== OsJ_10898 – Alpha-N-acetylglucosaminidase in Oryza sativa [B9F8I3] ==

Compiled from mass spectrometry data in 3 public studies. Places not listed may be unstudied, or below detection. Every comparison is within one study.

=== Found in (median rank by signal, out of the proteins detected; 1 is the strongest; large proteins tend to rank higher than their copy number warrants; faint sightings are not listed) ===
  leaf  no. 1800 of 7800 (3 studies, 1700 to 4100)
  seed  no. 3300 of 6000 (1 study)

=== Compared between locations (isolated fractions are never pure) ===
  seed vs leaf, in Oryza sativa: 2.7-fold lower (n=3)